# PP_0545, Aldehyde dehydrogenase family protein, Pseudomonas putida

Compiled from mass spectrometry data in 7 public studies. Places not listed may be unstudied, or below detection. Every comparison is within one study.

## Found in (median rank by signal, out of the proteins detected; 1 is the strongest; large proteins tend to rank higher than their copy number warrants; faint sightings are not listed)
- cultured cells	rank 98 of 1800 (7 studies, 24 to 330)

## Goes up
- acetate vs glucose as carbon source, in Pseudomonas putida KT2440 wild-type strain cultures: 3.7× (n=3)
- glucose with acetate vs glucose alone, in Pseudomonas putida KT2440 wild-type strain cultures: 1.5× (n=3)
- evolved strain LSM1 vs parental strain JE3692, both in glucose minimal medium, in cells of engineered Pseudomonas putida KT2440 strains: 2× (n=4)
- CRISPRi of PP_0812, PP_0815 vs control strain, in Pseudomonas putida KT2440 isoprenol-producing CRISPRi strains: 2.4× (n=3)
- CRISPRi of PP_0812, PP_4189 vs control strain, in Pseudomonas putida KT2440 isoprenol-producing CRISPRi strains: 2× (n=3)
- CRISPRi of PP_0813, PP_0814, PP_1769 vs control strain, in Pseudomonas putida KT2440 isoprenol-producing CRISPRi strains: 2× (n=3)
- CRISPRi of PP_0813, PP_0814 vs control strain, in Pseudomonas putida KT2440 isoprenol-producing CRISPRi strains: 2.1× (n=3)
- CRISPRi of PP_0813, PP_0815, PP_1317 vs control strain, in Pseudomonas putida KT2440 isoprenol-producing CRISPRi strains: 1.6× (n=3)

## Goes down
- 2 g/L isoprenol vs glucose, in Pseudomonas putida KT2440 wild-type cells carrying plasmid pTE518: 1.7× (n=2)
- acetate-evolved clone vs parental strain, both grown in 100 mM acetate, in genome-reduced Pseudomonas putida KT2440 SEM1.4 cells grown on acetate minimal medium: 2.2× (n=4)
- gacA E197K and fabB L77P double mutant vs parental strain, both grown in 100 mM acetate, in genome-reduced Pseudomonas putida KT2440 SEM1.4 cells grown on acetate minimal medium: 2.3× (n=4)